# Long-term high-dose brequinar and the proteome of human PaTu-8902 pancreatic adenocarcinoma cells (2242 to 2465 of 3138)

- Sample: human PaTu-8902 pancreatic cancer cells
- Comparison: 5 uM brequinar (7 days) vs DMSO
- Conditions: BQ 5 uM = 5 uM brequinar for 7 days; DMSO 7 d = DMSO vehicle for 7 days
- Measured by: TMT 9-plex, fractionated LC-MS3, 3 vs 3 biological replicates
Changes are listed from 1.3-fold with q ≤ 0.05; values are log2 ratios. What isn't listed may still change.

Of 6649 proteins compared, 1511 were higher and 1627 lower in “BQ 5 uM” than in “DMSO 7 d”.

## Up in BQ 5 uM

| Gene | Description | Log2 fold change |
| --- | --- | --- |
| NCBP2 | Nuclear cap-binding protein subunit 2 | +0.5 |
| MT-CO2 | Cytochrome c oxidase subunit 2 | +0.5 |
| RMND1 | Required for meiotic nuclear division protein 1 homolog | +0.5 |
| NELFA | Negative elongation factor A | +0.5 |
| DPAGT1 | UDP-N-acetylglucosamine--dolichyl-phosphate N-acetylglucosaminephosphotransferase | +0.5 |
| DOCK7 | Dedicator of cytokinesis protein 7 | +0.5 |
| SCPEP1 | Retinoid-inducible serine carboxypeptidase | +0.5 |
| FAM110A | Protein FAM110A | +0.5 |
| RER1 | Protein RER1 | +0.5 |
| YBEY | Endoribonuclease YbeY | +0.5 |
| SMCHD1 | Structural maintenance of chromosomes flexible hinge domain-containing protein 1 | +0.5 |
| RAB8B | Ras-related protein Rab-8B | +0.5 |
| RANBP2 | E3 SUMO-protein ligase RanBP2 | +0.5 |
| VAPB | Vesicle-associated membrane protein-associated protein B/C | +0.5 |
| ATP6V1E1 | V-type proton ATPase subunit E 1 | +0.5 |
| BCL7B | B-cell CLL/lymphoma 7 protein family member B | +0.5 |
| TTLL12 | Tubulin--tyrosine ligase-like protein 12 | +0.5 |
| BOLA3 | BolA-like protein 3 | +0.5 |
| RSF1 | Remodeling and spacing factor 1 | +0.5 |
| MYSM1 | Deubiquitinase MYSM1 | +0.5 |
| OVCA2 | Esterase OVCA2 | +0.5 |
| UQCRB | Cytochrome b-c1 complex subunit 7 | +0.5 |
| MED1 | Mediator of RNA polymerase II transcription subunit 1 | +0.5 |
| PNPT1 | Polyribonucleotide nucleotidyltransferase 1, mitochondrial | +0.5 |
| FBXL20 | F-box/LRR-repeat protein 20 | +0.5 |
| ARL6IP4 | ADP-ribosylation factor-like protein 6-interacting protein 4 | +0.5 |
| SCAF4 | SR-related and CTD-associated factor 4 | +0.5 |
| CBX8 | Chromobox protein homolog 8 | +0.5 |
| RUSC1 | AP-4 complex accessory subunit RUSC1 | +0.5 |
| MRPL33 | Large ribosomal subunit protein bL33m | +0.5 |
| ANGEL2 | Protein angel homolog 2 | +0.5 |
| REXO2 | Oligoribonuclease, mitochondrial | +0.5 |
| NUP62 | Nuclear pore glycoprotein p62 | +0.5 |
| CTSC | Dipeptidyl peptidase 1 | +0.5 |
| METAP1D | Methionine aminopeptidase 1D, mitochondrial | +0.5 |
| UBE2G2 | Ubiquitin-conjugating enzyme E2 G2 | +0.5 |
| OTULIN | Ubiquitin thioesterase otulin | +0.5 |
| RPS6KA4 | Ribosomal protein S6 kinase alpha-4 | +0.5 |
| VAPA | Vesicle-associated membrane protein-associated protein A | +0.5 |
| HSPA5 | Endoplasmic reticulum chaperone BiP | +0.5 |
| CCDC186 | Coiled-coil domain-containing protein 186 | +0.5 |
| EZH1 | Histone-lysine N-methyltransferase EZH1 | +0.5 |
| SUV39H2 | Histone-lysine N-methyltransferase SUV39H2 | +0.5 |
| DCP1A | mRNA-decapping enzyme 1A | +0.5 |
| ARIH2 | E3 ubiquitin-protein ligase ARIH2 | +0.5 |
| CDYL | Chromodomain Y-like protein | +0.5 |
| STX19 | Syntaxin-19 | +0.5 |
| VGLL1 | Transcription cofactor vestigial-like protein 1 | +0.5 |
| GNPTG | N-acetylglucosamine-1-phosphotransferase subunit gamma | +0.5 |
| ZNF410 | Zinc finger protein 410 | +0.5 |
| BAG4 | BAG family molecular chaperone regulator 4 | +0.5 |
| SLC25A44 | Solute carrier family 25 member 44 | +0.5 |
| CENPV | Centromere protein V | +0.5 |
| COQ6 | Ubiquinone biosynthesis monooxygenase COQ6, mitochondrial | +0.5 |
| SPAG1 | Sperm-associated antigen 1 | +0.5 |
| PRMT6 | Protein arginine N-methyltransferase 6 | +0.5 |
| COA7 | Cytochrome c oxidase assembly factor 7 | +0.5 |
| STX5 | Syntaxin-5 | +0.5 |
| PPP1R7 | Protein phosphatase 1 regulatory subunit 7 | +0.5 |
| GNA15 | Guanine nucleotide-binding protein subunit alpha-15 | +0.5 |
| PPP4R3A | Serine/threonine-protein phosphatase 4 regulatory subunit 3A | +0.5 |
| ATP5PD | ATP synthase peripheral stalk subunit d, mitochondrial | +0.5 |
| UBXN1 | UBX domain-containing protein 1 | +0.5 |
| HTRA2 | Serine protease HTRA2, mitochondrial | +0.5 |
| GAN | Gigaxonin | +0.5 |
| NUP35 | Nucleoporin NUP35 | +0.5 |
| TRNT1 | CCA tRNA nucleotidyltransferase 1, mitochondrial | +0.5 |
| RBM33 | RNA-binding protein 33 | +0.5 |
| EAF1 | ELL-associated factor 1 | +0.5 |
| SGO2 | Shugoshin 2 | +0.5 |
| POFUT2 | GDP-fucose protein O-fucosyltransferase 2 | +0.5 |
| HIP1 | Huntingtin-interacting protein 1 | +0.5 |
| YIPF6 | Protein YIPF6 | +0.5 |
| AKR1A1 | Aldo-keto reductase family 1 member A1 | +0.5 |
| HNRNPUL1 | Heterogeneous nuclear ribonucleoprotein U-like protein 1 | +0.5 |
| CD46 | Membrane cofactor protein | +0.5 |
| SDHB | Succinate dehydrogenase [ubiquinone] iron-sulfur subunit, mitochondrial | +0.5 |
| ABHD3 | Phospholipase ABHD3 | +0.5 |
| RFT1 | Man(5)GlcNAc(2)-PP-dolichol translocation protein RFT1 | +0.5 |
| PCNX1 | Pecanex-like protein 1 | +0.5 |
| PEX3 | Peroxisomal biogenesis factor 3 | +0.5 |
| PSME1 | Proteasome activator complex subunit 1 | +0.5 |
| S100A16 | Protein S100-A16 | +0.5 |
| TMEM184A | Transmembrane protein 184A | +0.5 |
| OCIAD1 | OCIA domain-containing protein 1 | +0.5 |
| GDAP2 | Ganglioside-induced differentiation-associated protein 2 | +0.5 |
| MCAT | Malonyl-CoA-acyl carrier protein transacylase, mitochondrial | +0.5 |
| ZC3H8 | Zinc finger CCCH domain-containing protein 8 | +0.5 |
| ME3 | NADP-dependent malic enzyme, mitochondrial | +0.5 |
| DDX6 | Probable ATP-dependent RNA helicase DDX6 | +0.5 |
| SLC44A1 | Choline transporter-like protein 1 | +0.5 |
| PUS7L | Pseudouridylate synthase PUS7L | +0.5 |
| TRAM1 | Translocating chain-associated membrane protein 1 | +0.5 |
| NUP58 | Nucleoporin p58/p45 | +0.5 |
| TMEM38B | Trimeric intracellular cation channel type B | +0.5 |
| SFXN1 | Sideroflexin-1 | +0.5 |
| PTPMT1 | Phosphatidylglycerophosphatase and protein-tyrosine phosphatase 1 | +0.5 |
| LMTK2 | Serine/threonine-protein kinase LMTK2 | +0.5 |
| DGAT1 | E9PNR5_HUMAN Diacylglycerol O-acyltransferase 1 | +0.5 |
| MTRES1 | Mitochondrial transcription rescue factor 1 | +0.5 |
| MRPS11 | Small ribosomal subunit protein uS11m | +0.5 |
| CPNE8 | Copine-8 | +0.5 |
| NISCH | Nischarin | +0.5 |
| ZNF768 | Zinc finger protein 768 | +0.5 |
| NUP54 | Nucleoporin p54 | +0.5 |
| SPRYD7 | SPRY domain-containing protein 7 | +0.5 |
| UPF3B | Regulator of nonsense transcripts 3B | +0.5 |
| RAB22A | Ras-related protein Rab-22A | +0.5 |
| POLR3C | DNA-directed RNA polymerase III subunit RPC3 | +0.5 |
| XYLB | Xylulose kinase | +0.5 |
| CHTF18 | Chromosome transmission fidelity protein 18 homolog | +0.5 |
| FECH | Ferrochelatase, mitochondrial | +0.5 |

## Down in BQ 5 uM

| Gene | Name | Log2 fold change |
| --- | --- | --- |
| LMBR1 | Limb region 1 protein homolog | -0.6 |
| KIDINS220 | Kinase D-interacting substrate of 220 kDa | -0.6 |
| EHMT1 | Histone-lysine N-methyltransferase EHMT1 | -0.6 |
| NAA20 | N-alpha-acetyltransferase 20 | -0.6 |
| ZC3H15 | Zinc finger CCCH domain-containing protein 15 | -0.6 |
| USP8 | Ubiquitin carboxyl-terminal hydrolase 8 | -0.6 |
| UPF1 | Regulator of nonsense transcripts 1 | -0.6 |
| CASC3 | Protein CASC3 | -0.6 |
| RIPK4 | Receptor-interacting serine/threonine-protein kinase 4 | -0.6 |
| TAOK2 | Serine/threonine-protein kinase TAO2 | -0.6 |
| PFKM | ATP-dependent 6-phosphofructokinase, muscle type | -0.6 |
| ASAP1 | Arf-GAP with SH3 domain, ANK repeat and PH domain-containing protein 1 | -0.6 |
| TRIM47 | E3 ubiquitin-protein ligase TRIM47 | -0.6 |
| HARS1 | Histidine--tRNA ligase, cytoplasmic | -0.6 |
| TBK1 | Serine/threonine-protein kinase TBK1 | -0.6 |
| DPY19L3 | Protein C-mannosyl-transferase DPY19L3 | -0.6 |
| BUD23 | 18S rRNA (guanine-N(7))-methyltransferase | -0.6 |
| NDUFB2 | NADH dehydrogenase [ubiquinone] 1 beta subcomplex subunit 2, mitochondrial | -0.6 |
| ARFGAP2 | ADP-ribosylation factor GTPase-activating protein 2 | -0.6 |
| NR2F2 | COUP transcription factor 2 | -0.6 |
| HPRT1 | Hypoxanthine-guanine phosphoribosyltransferase | -0.6 |
| IFT81 | Intraflagellar transport protein 81 homolog | -0.6 |
| SCYL2 | SCY1-like protein 2 | -0.5 |
| PRKAA1 | 5'-AMP-activated protein kinase catalytic subunit alpha-1 | -0.5 |
| POLR2E | DNA-directed RNA polymerases I, II, and III subunit RPABC1 | -0.5 |
| RCC1L | RCC1-like G exchanging factor-like protein | -0.5 |
| SNRPD1 | Small nuclear ribonucleoprotein Sm D1 | -0.5 |
| ROCK1 | Rho-associated protein kinase 1 | -0.5 |
| BIRC2 | Baculoviral IAP repeat-containing protein 2 | -0.5 |
| CENPT | Centromere protein T | -0.5 |
| DHFR | Dihydrofolate reductase | -0.5 |
| RABL6 | Rab-like protein 6 | -0.5 |
| SP1 | Transcription factor Sp1 | -0.5 |
| PPIA | Peptidyl-prolyl cis-trans isomerase A | -0.5 |
| BCOR | BCL-6 corepressor | -0.5 |
| ZNF652 | Zinc finger protein 652 | -0.5 |
| PHF20 | PHD finger protein 20 | -0.5 |
| GSK3A | Glycogen synthase kinase-3 alpha | -0.5 |
| SMAD3 | Mothers against decapentaplegic homolog 3 | -0.5 |
| STK10 | Serine/threonine-protein kinase 10 | -0.5 |
| MEMO1 | Protein MEMO1 | -0.5 |
| POLE | DNA polymerase epsilon catalytic subunit A | -0.5 |
| SNX2 | Sorting nexin-2 | -0.5 |
| SNRPF | Small nuclear ribonucleoprotein F | -0.5 |
| SMAD5 | Mothers against decapentaplegic homolog 5 | -0.5 |
| PCGF2 | Polycomb group RING finger protein 2 | -0.5 |
| MIS18BP1 | Mis18-binding protein 1 | -0.5 |
| SZRD1 | SUZ RNA-binding domain-containing | -0.5 |
| KANSL1 | KAT8 regulatory NSL complex subunit 1 | -0.5 |
| CTCF | Transcriptional repressor CTCF | -0.5 |
| SNRPC | U1 small nuclear ribonucleoprotein C | -0.5 |
| SETDB1 | Histone-lysine N-methyltransferase SETDB1 | -0.5 |
| DENND3 | E9PF32_HUMAN DENN domain-containing protein 3 | -0.5 |
| CCT4 | T-complex protein 1 subunit delta | -0.5 |
| ELP1 | Elongator complex protein 1 | -0.5 |
| TFRC | Transferrin receptor protein 1 | -0.5 |
| SMAP1 | Stromal membrane-associated protein 1 | -0.5 |
| BSG | Basigin | -0.5 |
| WIPF2 | WAS/WASL-interacting protein family member 2 | -0.5 |
| CNOT3 | CCR4-NOT transcription complex subunit 3 | -0.5 |
| ANKRD17 | Ankyrin repeat domain-containing protein 17 | -0.5 |
| ENTPD6 | Ectonucleoside triphosphate diphosphohydrolase 6 | -0.5 |
| TMX2 | Thioredoxin-related transmembrane protein 2 | -0.5 |
| FRAS1 | Extracellular matrix organizing protein FRAS1 | -0.5 |
| STIP1 | Stress-induced-phosphoprotein 1 | -0.5 |
| H1-10 | Histone H1.10 | -0.5 |
| F3 | Tissue factor | -0.5 |
| PGAP6 | Post-GPI attachment to proteins factor 6 | -0.5 |
| FAM234A | Protein FAM234A | -0.5 |
| MBTPS1 | Membrane-bound transcription factor site-1 protease | -0.5 |
| USP9X | Ubiquitin carboxyl-terminal hydrolase 9X | -0.5 |
| RAI1 | Retinoic acid-induced protein 1 | -0.5 |
| UBAC2 | Ubiquitin-associated domain-containing protein 2 | -0.5 |
| ELOVL1 | Very long chain fatty acid elongase 1 | -0.5 |
| NEK7 | Serine/threonine-protein kinase Nek7 | -0.5 |
| FNBP4 | Formin-binding protein 4 | -0.5 |
| ESF1 | ESF1 homolog | -0.5 |
| TANK | TRAF family member-associated NF-kappa-B activator | -0.5 |
| TAF1C | TATA box-binding protein-associated factor RNA polymerase I subunit C | -0.5 |
| TLE1 | Transducin-like enhancer protein 1 | -0.5 |
| LIMK1 | LIM domain kinase 1 | -0.5 |
| LBR | Delta(14)-sterol reductase LBR | -0.5 |
| G3BP1 | Ras GTPase-activating protein-binding protein 1 | -0.5 |
| ETFDH | Electron transfer flavoprotein-ubiquinone oxidoreductase, mitochondrial | -0.5 |
| MRRF | Ribosome-recycling factor, mitochondrial | -0.5 |
| NUDT16L1 | Tudor-interacting repair regulator protein | -0.5 |
| NMT2 | Glycylpeptide N-tetradecanoyltransferase 2 | -0.5 |
| CCDC14 | Coiled-coil domain-containing protein 14 | -0.5 |
| ESRP2 | Epithelial splicing regulatory protein 2 | -0.5 |
| BAHD1 | Bromo adjacent homology domain-containing 1 protein | -0.5 |
| CHAF1B | Chromatin assembly factor 1 subunit B | -0.5 |
| PDRG1 | p53 and DNA damage-regulated protein 1 | -0.5 |
| GIT1 | ARF GTPase-activating protein GIT1 | -0.5 |
| VARS1 | Valine--tRNA ligase | -0.5 |
| CCDC97 | Coiled-coil domain-containing protein 97 | -0.5 |
| GTF3A | Transcription factor IIIA | -0.5 |
| ZZEF1 | Zinc finger ZZ-type and EF-hand domain-containing protein 1 | -0.5 |
| TTC27 | Tetratricopeptide repeat protein 27 | -0.5 |
| EEF1E1 | Eukaryotic translation elongation factor 1 epsilon-1 | -0.5 |
| CHMP4C | Charged multivesicular body protein 4c | -0.5 |
| RIN1 | Ras and Rab interactor 1 | -0.5 |
| PLEKHB2 | Pleckstrin homology domain-containing family B member 2 | -0.5 |
| PRKCE | Protein kinase C epsilon type | -0.5 |
| SIK3 | Serine/threonine-protein kinase SIK3 | -0.5 |
| PRPSAP1 | Phosphoribosyl pyrophosphate synthase-associated protein 1 | -0.5 |
| TMEM109 | Voltage-gated monoatomic cation channel TMEM109 | -0.5 |
| CDK10 | Cyclin-dependent kinase 10 | -0.5 |
| INPP5F | Phosphatidylinositide phosphatase SAC2 | -0.5 |
| ARL6IP6 | ADP-ribosylation factor-like protein 6-interacting protein 6 | -0.5 |
| KAT5 | Histone acetyltransferase KAT5 | -0.5 |
| SKIC2 | Superkiller complex protein 2 | -0.5 |
| ELF2 | ETS-related transcription factor Elf-2 | -0.5 |